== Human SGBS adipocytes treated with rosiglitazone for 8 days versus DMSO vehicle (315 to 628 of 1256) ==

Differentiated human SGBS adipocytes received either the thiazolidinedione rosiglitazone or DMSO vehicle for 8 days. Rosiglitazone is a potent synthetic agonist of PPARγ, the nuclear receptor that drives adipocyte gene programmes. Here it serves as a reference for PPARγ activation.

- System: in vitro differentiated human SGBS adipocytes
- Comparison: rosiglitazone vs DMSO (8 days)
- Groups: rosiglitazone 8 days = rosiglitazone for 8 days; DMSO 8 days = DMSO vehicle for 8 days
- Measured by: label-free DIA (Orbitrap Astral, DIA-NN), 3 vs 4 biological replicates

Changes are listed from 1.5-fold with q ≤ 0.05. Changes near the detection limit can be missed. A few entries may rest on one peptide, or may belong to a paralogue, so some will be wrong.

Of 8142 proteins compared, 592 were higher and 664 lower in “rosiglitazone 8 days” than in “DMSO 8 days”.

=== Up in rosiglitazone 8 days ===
- WWTR1 WW domain-containing transcription regulator protein 1 [2.1x, 3/3 agree]
- ORMDL1 ORM1-like protein 1 [2.1x, 3/3 agree]
- TACC2 Transforming acidic coiled-coil-containing protein 2 [2.1x, 3/3 agree]
- ADAMTS12 A disintegrin and metalloproteinase with thrombospondin motifs 12 [2.1x, 3/3 agree]
- NUDT14 Uridine diphosphate glucose pyrophosphatase NUDT14 [2.1x, 3/3 agree]
- ACAD11 Acyl-CoA dehydrogenase family member 11 [2.1x, 3/3 agree]
- SH2D4A SH2 domain-containing protein 4A [2.1x, 3/3 agree]
- TIMM13 Mitochondrial import inner membrane translocase subunit Tim13 [2.1x, 3/3 agree]
- CKMT1A Creatine kinase U-type, mitochondrial [2.1x, 3/3 agree]
- AIFM2 Ferroptosis suppressor protein 1 [2.1x, 3/3 agree]
- THOC5 THO complex subunit 5 [2.1x, 3/3 agree]
- COA3 Cytochrome c oxidase assembly factor 3 homolog, mitochondrial [2.1x, 3/3 agree]
- ACADM Medium-chain specific acyl-CoA dehydrogenase, mitochondrial [2.1x, 3/3 agree]
- SVIL Supervillin [2.1x, 3/3 agree]
- DTX3L E3 ubiquitin-protein ligase DTX3L [2.1x, 3/3 agree]
- PDE3B cGMP-inhibited 3',5'-cyclic phosphodiesterase 3B [2.1x, 3/3 agree]
- FAM241A Uncharacterized protein FAM241A [2x, 3/3 agree]
- CES2 Cocaine esterase [2x, 3/3 agree]
- SELPLG P-selectin glycoprotein ligand 1 [2x, 3/3 agree]
- CISD2 CDGSH iron-sulfur domain-containing protein 2 [2x, 3/3 agree]
- ALAS1 5-aminolevulinate synthase, non-specific, mitochondrial [2x, 3/3 agree]
- NOCT Nocturnin [2x, 3/3 agree]
- C15orf61 Uncharacterized protein C15orf61 [2x, 3/3 agree]
- PEX11A Peroxisomal membrane protein 11A [2x, 3/3 agree]
- PECR Peroxisomal trans-2-enoyl-CoA reductase [2x, 3/3 agree]
- TXLNG Gamma-taxilin [2x, 3/3 agree]
- UBXN1 UBX domain-containing protein 1 [2x, 3/3 agree]
- DMAC1 Distal membrane-arm assembly complex protein 1 [2x, 3/3 agree]
- GEMIN2 Gem-associated protein 2 [2x, 3/3 agree]
- IVNS1ABP Influenza virus NS1A-binding protein [2x, 3/3 agree]
- CABLES1 CDK5 and ABL1 enzyme substrate 1 [2x, 3/3 agree]
- ARHGEF6 Rho guanine nucleotide exchange factor 6 [2x, 3/3 agree]
- PEX3 Peroxisomal biogenesis factor 3 [2x, 3/3 agree]
- ITM2B Integral membrane protein 2B [2x, 3/3 agree]
- FABP4 Fatty acid-binding protein, adipocyte [2x, 3/3 agree]
- GEMIN8 Gem-associated protein 8 [2x, 3/3 agree]
- CKMT2 Creatine kinase S-type, mitochondrial [2x, 3/3 agree]
- ELL RNA polymerase II elongation factor ELL [2x, 3/3 agree]
- CAMK1 Calcium/calmodulin-dependent protein kinase type 1 [2x, 3/3 agree]
- RNF185 E3 ubiquitin-protein ligase RNF185 [2x, 3/3 agree]
- TECR Very-long-chain enoyl-CoA reductase [2x, 3/3 agree]
- NR1H3 Oxysterols receptor LXR-alpha [2x, 3/3 agree]
- TM7SF2 Delta(14)-sterol reductase TM7SF2 [2x, 3/3 agree]
- LRRN4CL LRRN4 C-terminal-like protein [2x, 3/3 agree]
- CALCRL Calcitonin gene-related peptide type 1 receptor [2x, 3/3 agree]
- PET117 Protein PET117 homolog, mitochondrial [2x, 3/3 agree]
- NAMPT Nicotinamide phosphoribosyltransferase [2x, 3/3 agree]
- DPM3 Dolichol-phosphate mannosyltransferase subunit 3 [2x, 3/3 agree]
- COX18 Cytochrome c oxidase assembly protein COX18, mitochondrial [2x, 3/3 agree]
- ARHGAP32 Rho GTPase-activating protein 32 [2x, 3/3 agree]
- AP3S2 AP-3 complex subunit sigma-2 [2x, 3/3 agree]
- DGKQ Diacylglycerol kinase theta [2x, 3/3 agree]
- HYCC2 Hyccin 2 [2x, 3/3 agree]
- ARHGEF19 Rho guanine nucleotide exchange factor 19 [2x, 3/3 agree]
- DHRS11 Dehydrogenase/reductase SDR family member 11 [2x, 3/3 agree]
- VMA22 Vacuolar ATPase assembly protein VMA22 [2x, 3/3 agree]
- NMB Neuromedin-B [2x, 3/3 agree]
- TMEM38B Trimeric intracellular cation channel type B [2x, 3/3 agree]
- PIK3CA Phosphatidylinositol 4,5-bisphosphate 3-kinase catalytic subunit alpha isoform [2x, 3/3 agree]
- BLTP3A Bridge-like lipid transfer protein family member 3A [2x, 3/3 agree]
- SH3BGRL2 SH3 domain-binding glutamic acid-rich-like protein 2 [1.9x, 3/3 agree]
- DMTN Dematin [1.9x, 3/3 agree]
- BID BH3-interacting domain death agonist [1.9x, 3/3 agree]
- ITGA6 Integrin alpha-6 [1.9x, 3/3 agree]
- PLAAT3 Phospholipase A and acyltransferase 3 [1.9x, 3/3 agree]
- ACBD5 Acyl-CoA-binding domain-containing protein 5 [1.9x, 3/3 agree]
- CYP4F12 Cytochrome P450 4F12 [1.9x, 3/3 agree]
- GMPR GMP reductase 1 [1.9x, 3/3 agree]
- PNPLA7 Patatin-like phospholipase domain-containing protein 7 [1.9x, 3/3 agree]
- AQP7 Aquaporin-7 [1.9x, 3/3 agree]
- DPH2 2-(3-amino-3-carboxypropyl)histidine synthase subunit 2 [1.9x, 3/3 agree]
- DPH1 2-(3-amino-3-carboxypropyl)histidine synthase subunit 1 [1.9x, 3/3 agree]
- NRAC Nutritionally-regulated adipose and cardiac enriched protein homolog [1.9x, 3/3 agree]
- SLC25A16 Solute carrier family 25 member 16 [1.9x, 3/3 agree]
- TSPAN15 Tetraspanin-15 [1.9x, 3/3 agree]
- APOL3 Apolipoprotein L3 [1.9x, 3/3 agree]
- NDUFA3 NADH dehydrogenase [ubiquinone] 1 alpha subcomplex subunit 3 [1.9x, 3/3 agree]
- DUS2 tRNA-dihydrouridine(20) synthase [NAD(P)+]-like [1.9x, 3/3 agree]
- ABHD15 Protein ABHD15 [1.9x, 3/3 agree]
- COA7 Cytochrome c oxidase assembly factor 7 [1.9x, 3/3 agree]
- MLYCD Malonyl-CoA decarboxylase, mitochondrial [1.9x, 3/3 agree]
- SULT1B1 Sulfotransferase 1B1 [1.9x, 3/3 agree]
- ACAA1 3-ketoacyl-CoA thiolase, peroxisomal [1.9x, 3/3 agree]
- DDHD2 Triacylglycerol hydrolase DDHD2 [1.9x, 3/3 agree]
- CEBPZOS Protein CEBPZOS [1.9x, 3/3 agree]
- RDH5 Retinol dehydrogenase 5 [1.9x, 3/3 agree]
- GRPEL1 GrpE protein homolog 1, mitochondrial [1.9x, 3/3 agree]
- PARP9 Protein mono-ADP-ribosyltransferase PARP9 [1.9x, 3/3 agree]
- PGM1 Phosphoglucomutase-1 [1.9x, 3/3 agree]
- ETFDH Electron transfer flavoprotein-ubiquinone oxidoreductase, mitochondrial [1.9x, 3/3 agree]
- GRPEL2 GrpE protein homolog 2, mitochondrial [1.9x, 3/3 agree]
- OGFR Opioid growth factor receptor [1.9x, 3/3 agree]
- DCAF8 DDB1- and CUL4-associated factor 8 [1.9x, 3/3 agree]
- COA8 Cytochrome c oxidase assembly factor 8 [1.9x, 3/3 agree]
- SF3B4 Splicing factor 3B subunit 4 [1.9x, 3/3 agree]
- RILP Rab-interacting lysosomal protein [1.9x, 3/3 agree]
- DHRS3 Short-chain dehydrogenase/reductase 3 [1.9x, 3/3 agree]
- SNX16 Sorting nexin-16 [1.9x, 3/3 agree]
- ZNF800 Zinc finger protein 800 [1.9x, 3/3 agree]
- RDH10 Retinol dehydrogenase 10 [1.9x, 3/3 agree]
- KANK1 KN motif and ankyrin repeat domain-containing protein 1 [1.9x, 3/3 agree]
- UBXN8 UBX domain-containing protein 8 [1.9x, 3/3 agree]
- RNF5 E3 ubiquitin-protein ligase RNF5 [1.9x, 3/3 agree]
- NDUFAF4 NADH dehydrogenase [ubiquinone] 1 alpha subcomplex assembly factor 4 [1.9x, 3/3 agree]
- STK35 Serine/threonine-protein kinase 35 [1.9x, 3/3 agree]
- PGRMC1 Membrane-associated progesterone receptor component 1 [1.9x, 3/3 agree]
- LIAS Lipoyl synthase, mitochondrial [1.9x, 3/3 agree]
- DFFA DNA fragmentation factor subunit alpha [1.9x, 3/3 agree]
- STN1 CST complex subunit STN1 [1.9x, 3/3 agree]
- AKAP5 A-kinase anchor protein 5 [1.9x, 3/3 agree]
- HLA-E HLA class I histocompatibility antigen, alpha chain E [1.9x, 3/3 agree]
- EI24 Etoposide-induced protein 2.4 homolog [1.8x, 3/3 agree]
- LARP4 La-related protein 4 [1.8x, 3/3 agree]
- CIAO3 Cytosolic iron-sulfur assembly component 3 [1.8x, 3/3 agree]
- ABHD6 Monoacylglycerol lipase ABHD6 [1.8x, 3/3 agree]
- SCCPDH Saccharopine dehydrogenase-like oxidoreductase [1.8x, 3/3 agree]
- SEC11C Signal peptidase complex catalytic subunit SEC11C [1.8x, 3/3 agree]
- TRHDE Thyrotropin-releasing hormone-degrading ectoenzyme [1.8x, 3/3 agree]
- BCCIP BRCA2 and CDKN1A-interacting protein [1.8x, 3/3 agree]
- FLVCR1 Choline/ethanolamine transporter FLVCR1 [1.8x, 3/3 agree]
- DHDDS Dehydrodolichyl diphosphate synthase complex subunit DHDDS [1.8x, 3/3 agree]
- DPYSL4 Dihydropyrimidinase-related protein 4 [1.8x, 3/3 agree]
- MKNK2 MAP kinase-interacting serine/threonine-protein kinase 2 [1.8x, 3/3 agree]
- FABP3 Fatty acid-binding protein, heart [1.8x, 3/3 agree]
- CACUL1 CDK2-associated and cullin domain-containing protein 1 [1.8x, 3/3 agree]
- SH3BP5 SH3 domain-binding protein 5 [1.8x, 3/3 agree]
- MRPL49 Large ribosomal subunit protein mL49 [1.8x, 3/3 agree]
- AIG1 Androgen-induced gene 1 protein [1.8x, 3/3 agree]
- COQ2 4-hydroxybenzoate polyprenyltransferase, mitochondrial [1.8x, 3/3 agree]
- SYNGR2 Synaptogyrin-2 [1.8x, 3/3 agree]
- FECH Ferrochelatase, mitochondrial [1.8x, 3/3 agree]
- LIPT1 Lipoyl amidotransferase LIPT1, mitochondrial [1.8x, 3/3 agree]
- BNIP3 BCL2/adenovirus E1B 19 kDa protein-interacting protein 3 [1.8x, 3/3 agree]
- WDR3 WD repeat-containing protein 3 [1.8x, 3/3 agree]
- XYLT1 Xylosyltransferase 1 [1.8x, 3/3 agree]
- SPTY2D1 Protein SPT2 homolog [1.8x, 3/3 agree]
- ACAA2 3-ketoacyl-CoA thiolase, mitochondrial [1.8x, 3/3 agree]
- TMEM230 Transmembrane protein 230 [1.8x, 3/3 agree]
- CSAD Cysteine sulfinic acid decarboxylase [1.8x, 3/3 agree]
- COX19 Cytochrome c oxidase assembly protein COX19 [1.8x, 3/3 agree]
- NOP16 Nucleolar protein 16 [1.8x, 3/3 agree]
- POMGNT1 Protein O-linked-mannose beta-1,2-N-acetylglucosaminyltransferase 1 [1.8x, 3/3 agree]
- STBD1 Starch-binding domain-containing protein 1 [1.8x, 3/3 agree]
- TFB2M Dimethyladenosine transferase 2, mitochondrial [1.8x, 3/3 agree]
- RCN1 Reticulocalbin-1 [1.8x, 3/3 agree]
- NDUFA2 NADH dehydrogenase [ubiquinone] 1 alpha subcomplex subunit 2 [1.8x, 3/3 agree]
- SMIM20 Small integral membrane protein 20 [1.8x, 3/3 agree]
- MT-ATP8 ATP synthase F(0) complex subunit 8 [1.8x, 3/3 agree]
- PIGL N-acetylglucosaminyl-phosphatidylinositol de-N-acetylase [1.8x, 3/3 agree]
- BTN3A2 Butyrophilin subfamily 3 member A2 [1.8x, 3/3 agree]
- DUS1L tRNA-dihydrouridine(16/17) synthase [NAD(P)(+)]-like [1.8x, 3/3 agree]
- STAU1 Double-stranded RNA-binding protein Staufen homolog 1 [1.8x, 3/3 agree]
- WDR25 WD repeat-containing protein 25 [1.8x, 3/3 agree]
- TRAF3IP2 E3 ubiquitin ligase TRAF3IP2 [1.8x, 3/3 agree]
- PPP1CC Serine/threonine-protein phosphatase PP1-gamma catalytic subunit [1.8x, 3/3 agree]
- SERPINI1 Neuroserpin [1.8x, 3/3 agree]
- TRAF3 TNF receptor-associated factor 3 [1.8x, 3/3 agree]

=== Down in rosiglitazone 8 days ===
- TIMP1 Metalloproteinase inhibitor 1 [2.1x, 3/3 agree]
- DCLK1 Serine/threonine-protein kinase DCLK1 [2x, 3/3 agree]
- ATP1B3 Sodium/potassium-transporting ATPase subunit beta-3 [2x, 3/3 agree]
- COL11A1 Collagen alpha-1(XI) chain [2x, 3/3 agree]
- CD9 CD9 antigen [2x, 3/3 agree]
- GPNMB Transmembrane glycoprotein NMB [2x, 3/3 agree]
- PCDH18 Protocadherin-18 [2x, 3/3 agree]
- LAMB2 Laminin subunit beta-2 [2x, 3/3 agree]
- C1R Complement C1r subcomponent [2x, 3/3 agree]
- CES1 Liver carboxylesterase 1 [2x, 3/3 agree]
- DYSF Dysferlin [2x, 2/2 agree]
- SPARC SPARC [2x, 3/3 agree]
- ABAT 4-aminobutyrate aminotransferase, mitochondrial [2x, 3/3 agree]
- ACSS3 Acyl-CoA synthetase short-chain family member 3, mitochondrial [2x, 3/3 agree]
- ADARB1 Double-stranded RNA-specific editase 1 [2x, 3/3 agree]
- TGFBR2 TGF-beta receptor type-2 [2x, 3/3 agree]
- TMCO3 Transmembrane and coiled-coil domain-containing protein 3 [2x, 3/3 agree]
- PYCARD Apoptosis-associated speck-like protein containing a CARD [2x, 3/3 agree]
- ABCC1 Multidrug resistance-associated protein 1 [2x, 3/3 agree]
- FADS1 Acyl-CoA (8-3)-desaturase [2x, 3/3 agree]
- EPHB3 Ephrin type-B receptor 3 [2x, 3/3 agree]
- IGFBP4 Insulin-like growth factor-binding protein 4 [2x, 3/3 agree]
- PPP1R3B Protein phosphatase 1 regulatory subunit 3B [2x, 3/3 agree]
- IFI16 Gamma-interferon-inducible protein 16 [2x, 3/3 agree]
- ISG15 Ubiquitin-like protein ISG15 [2x, 3/3 agree]
- PHLDB1 Pleckstrin homology-like domain family B member 1 [2x, 3/3 agree]
- ENPP2 Autotaxin [2x, 2/2 agree]
- FBH1 F-box DNA helicase 1 [2x, 2/2 agree]
- FN1 Fibronectin [2x, 3/3 agree]
- ABCC3 ATP-binding cassette sub-family C member 3 [2x, 3/3 agree]
- IFI35 Interferon-induced 35 kDa protein [2x, 3/3 agree]
- BMPER BMP-binding endothelial regulator protein [2x, 3/3 agree]
- RHBDF1 Inactive rhomboid protein 1 [2x, 3/3 agree]
- TTYH3 Protein tweety homolog 3 [2x, 3/3 agree]
- SLC16A3 Monocarboxylate transporter 4 [2x, 3/3 agree]
- VASN Vasorin [2x, 3/3 agree]
- NHERF1 Na(+)/H(+) exchange regulatory cofactor NHE-RF1 [2x, 3/3 agree]
- NPR2 Atrial natriuretic peptide receptor 2 [2x, 3/3 agree]
- SMAD3 Mothers against decapentaplegic homolog 3 [2x, 3/3 agree]
- KCTD12 BTB/POZ domain-containing protein KCTD12 [2x, 3/3 agree]
- NADSYN1 Glutamine-dependent NAD(+) synthetase [2x, 3/3 agree]
- PAPPA Pappalysin-1 [2x, 2/2 agree]
- DBN1 Drebrin [2x, 3/3 agree]
- SGCE Epsilon-sarcoglycan [1.9x, 3/3 agree]
- GALNT5 Polypeptide N-acetylgalactosaminyltransferase 5 [1.9x, 3/3 agree]
- PTMS Parathymosin [1.9x, 2/2 agree]
- CAV1 Caveolin-1 [1.9x, 3/3 agree]
- ANXA2 Annexin A2 [1.9x, 3/3 agree]
- NABP1 SOSS complex subunit B2 [1.9x, 2/2 agree]
- LDAF1 Lipid droplet assembly factor 1 [1.9x, 3/3 agree]
- FAS Tumor necrosis factor receptor superfamily member 6 [1.9x, 3/3 agree]
- HIP1 Huntingtin-interacting protein 1 [1.9x, 3/3 agree]
- SELENBP1 Methanethiol oxidase [1.9x, 3/3 agree]
- LTBP3 Latent-transforming growth factor beta-binding protein 3 [1.9x, 2/2 agree]
- ACVR1C Activin receptor type-1C [1.9x, 2/2 agree]
- DIAPH2 Protein diaphanous homolog 2 [1.9x, 3/3 agree]
- DAB2 Disabled homolog 2 [1.9x, 3/3 agree]
- OBSL1 Obscurin-like protein 1 [1.9x, 3/3 agree]
- MICAL1 [F-actin]-monooxygenase MICAL1 [1.9x, 3/3 agree]
- PLEC Plectin [1.9x, 3/3 agree]
- ASAP2 Arf-GAP with SH3 domain, ANK repeat and PH domain-containing protein 2 [1.9x, 3/3 agree]
- FRMD6 FERM domain-containing protein 6 [1.9x, 3/3 agree]
- TPCN1 Two pore channel protein 1 [1.9x, 3/3 agree]
- MYOF Myoferlin [1.9x, 3/3 agree]
- PLS3 Plastin-3 [1.9x, 3/3 agree]
- HVCN1 Voltage-gated hydrogen channel 1 [1.9x, 3/3 agree]
- TCIRG1 V-type proton ATPase 116 kDa subunit a 3 [1.9x, 3/3 agree]
- COLEC12 Collectin-12 [1.9x, 3/3 agree]
- LRRC8A Volume-regulated anion channel subunit LRRC8A [1.9x, 3/3 agree]
- PPP2R1B Serine/threonine-protein phosphatase 2A 65 kDa regulatory subunit A beta isoform [1.9x, 3/3 agree]
- TUBB8 Tubulin beta-8 chain [1.9x, 3/3 agree]
- NIBAN2 Protein Niban 2 [1.9x, 3/3 agree]
- LIMS3/LIMS4 LIM and senescent cell antigen-like-containing domain protein 3 [1.9x, 3/3 agree]
- RASSF8 Ras association domain-containing protein 8 [1.9x, 2/2 agree]
- CYP27A1 Sterol 26-hydroxylase, mitochondrial [1.9x, 3/3 agree]
- SPATA18 Mitochondria-eating protein [1.9x, 3/3 agree]
- SAMD9 Sterile alpha motif domain-containing protein 9 [1.9x, 3/3 agree]
- LDB1 LIM domain-binding protein 1 [1.9x, 3/3 agree]
- RAB7B Ras-related protein Rab-7b [1.9x, 3/3 agree]
- RASSF4 Ras association domain-containing protein 4 [1.9x, 3/3 agree]
- PLSCR3 Phospholipid scramblase 3 [1.9x, 3/3 agree]
- ARHGEF17 Rho guanine nucleotide exchange factor 17 [1.9x, 3/3 agree]
- SDC3 Syndecan-3 [1.9x, 3/3 agree]
- TTC7A Tetratricopeptide repeat protein 7A [1.9x, 3/3 agree]
- OLFM2 Noelin-2 [1.9x, 3/3 agree]
- MBOAT2 Membrane-bound glycerophospholipid O-acyltransferase 2 [1.9x, 3/3 agree]
- RFTN1 Raftlin [1.9x, 3/3 agree]
- NAV3 Neuron navigator 3 [1.9x, 3/3 agree]
- CAPG Macrophage-capping protein [1.9x, 3/3 agree]
- NMI N-myc-interactor [1.9x, 3/3 agree]
- MAP1A Microtubule-associated protein 1A [1.9x, 3/3 agree]
- ALDH3B1 Aldehyde dehydrogenase family 3 member B1 [1.9x, 3/3 agree]
- RASSF2 Ras association domain-containing protein 2 [1.9x, 3/3 agree]
- ARHGAP22 Rho GTPase-activating protein 22 [1.9x, 3/3 agree]
- DKK1 Dickkopf-related protein 1 [1.9x, 3/3 agree]
- PPP1R18 Phostensin [1.9x, 3/3 agree]
- AZGP1 Zinc-alpha-2-glycoprotein [1.9x, 3/3 agree]
- TRPM4 Transient receptor potential cation channel subfamily M member 4 [1.9x, 3/3 agree]
- RIPOR1 Rho family-interacting cell polarization regulator 1 [1.8x, 3/3 agree]
- PYROXD2 Pyridine nucleotide-disulfide oxidoreductase domain-containing protein 2 [1.8x, 3/3 agree]
- KANK2 KN motif and ankyrin repeat domain-containing protein 2 [1.8x, 3/3 agree]
- PCOLCE Procollagen C-endopeptidase enhancer 1 [1.8x, 3/3 agree]
- GSTA4 Glutathione S-transferase A4 [1.8x, 3/3 agree]
- SASH1 SAM and SH3 domain-containing protein 1 [1.8x, 3/3 agree]
- DCK Deoxycytidine kinase [1.8x, 3/3 agree]
- WIPI1 WD repeat domain phosphoinositide-interacting protein 1 [1.8x, 3/3 agree]
- EHBP1L1 EH domain-binding protein 1-like protein 1 [1.8x, 3/3 agree]
- PLA2G4C Cytosolic phospholipase A2 gamma [1.8x, 3/3 agree]
- GAS6 Growth arrest-specific protein 6 [1.8x, 3/3 agree]
- IGFBP5 Insulin-like growth factor-binding protein 5 [1.8x, 3/3 agree]
- EEA1 Early endosome antigen 1 [1.8x, 3/3 agree]
- MYO18A Unconventional myosin-XVIIIa [1.8x, 3/3 agree]
- B3GNT9 UDP-GlcNAc:betaGal beta-1,3-N-acetylglucosaminyltransferase 9 [1.8x, 3/3 agree]
- NRP2 Neuropilin-2 [1.8x, 3/3 agree]
- CD99 CD99 antigen [1.8x, 3/3 agree]
- RHOC Rho-related GTP-binding protein RhoC [1.8x, 3/3 agree]
- COL16A1 Collagen alpha-1(XVI) chain [1.8x, 3/3 agree]
- EMILIN1 EMILIN-1 [1.8x, 3/3 agree]
- RNASEL 2-5A-dependent ribonuclease [1.8x, 3/3 agree]
- SERPING1 Plasma protease C1 inhibitor [1.8x, 3/3 agree]
- GLIPR1 Glioma pathogenesis-related protein 1 [1.8x, 3/3 agree]
- TRIM2 Tripartite motif-containing protein 2 [1.8x, 3/3 agree]
- PLCD4 1-phosphatidylinositol 4,5-bisphosphate phosphodiesterase delta-4 [1.8x, 3/3 agree]
- RIOX1 Ribosomal oxygenase 1 [1.8x, 3/3 agree]
- TRIM3 Tripartite motif-containing protein 3 [1.8x, 3/3 agree]
- LGALS3 Galectin-3 [1.8x, 3/3 agree]
- KIAA0930 Uncharacterized protein KIAA0930 [1.8x, 3/3 agree]
- EPB41L2 Band 4.1-like protein 2 [1.8x, 3/3 agree]
- ARHGEF37 Rho guanine nucleotide exchange factor 37 [1.8x, 3/3 agree]
- AHDC1 Transcription factor Gibbin [1.8x, 2/2 agree]
- DNM1 Dynamin-1 [1.8x, 3/3 agree]
- RAB31 Ras-related protein Rab-31 [1.8x, 3/3 agree]
- SLC11A2 Natural resistance-associated macrophage protein 2 [1.8x, 3/3 agree]
- DOK1 Docking protein 1 [1.8x, 3/3 agree]
- CA4 Carbonic anhydrase 4 [1.8x, 2/2 agree]
- NFATC4 Nuclear factor of activated T-cells, cytoplasmic 4 [1.8x, 3/3 agree]
- NUDT4 Diphosphoinositol polyphosphate phosphohydrolase 2 [1.8x, 3/3 agree]
- TMEM63A Mechanosensitive cation channel TMEM63A [1.8x, 3/3 agree]
- ECM1 Extracellular matrix protein 1 [1.8x, 3/3 agree]
- AKT3 RAC-gamma serine/threonine-protein kinase [1.8x, 3/3 agree]
- PLEKHO2 Pleckstrin homology domain-containing family O member 2 [1.8x, 3/3 agree]
- MPZL1 Myelin protein zero-like protein 1 [1.8x, 3/3 agree]
- LARP1B La-related protein 1B [1.8x, 3/3 agree]
- CTIF CBP80/20-dependent translation initiation factor [1.8x, 3/3 agree]
- GPX8 Probable glutathione peroxidase 8 [1.8x, 3/3 agree]
- SLC8B1 Mitochondrial sodium/calcium exchanger protein [1.8x, 3/3 agree]
- TRIM22 E3 ubiquitin-protein ligase TRIM22 [1.8x, 3/3 agree]
- VAMP5 Vesicle-associated membrane protein 5 [1.8x, 3/3 agree]
- LAMP2 Lysosome-associated membrane glycoprotein 2 [1.8x, 3/3 agree]
- GGT7 Glutathione hydrolase 7 [1.8x, 3/3 agree]
- FNBP1L Formin-binding protein 1-like [1.8x, 3/3 agree]
- PAPSS2 Bifunctional 3'-phosphoadenosine 5'-phosphosulfate synthase 2 [1.8x, 3/3 agree]
- FUT8 Alpha-(1,6)-fucosyltransferase [1.8x, 3/3 agree]
- EFEMP1 EGF-containing fibulin-like extracellular matrix protein 1 [1.8x, 3/3 agree]
- CTSB Cathepsin B [1.8x, 3/3 agree]
- RAPGEF2 Rap guanine nucleotide exchange factor 2 [1.8x, 3/3 agree]
- CTSK Cathepsin K [1.8x, 3/3 agree]